## PA2906, Probable oxidoreductase, Pseudomonas aeruginosa

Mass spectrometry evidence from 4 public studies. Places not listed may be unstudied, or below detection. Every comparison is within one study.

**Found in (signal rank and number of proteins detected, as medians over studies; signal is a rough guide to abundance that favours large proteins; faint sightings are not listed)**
- cultured cells; no. 2000 of 3400 (3 studies, 1400 to 2100)
- cultured cells (Pseudomonas aeruginosa with Pseudomonas phage phiKZ); no. 2000 of 3300 (1 study)
- cultured cells (Pseudomonas aeruginosa with Pseudomonas phage WCHPA-P1); no. 2100 of 3400 (1 study)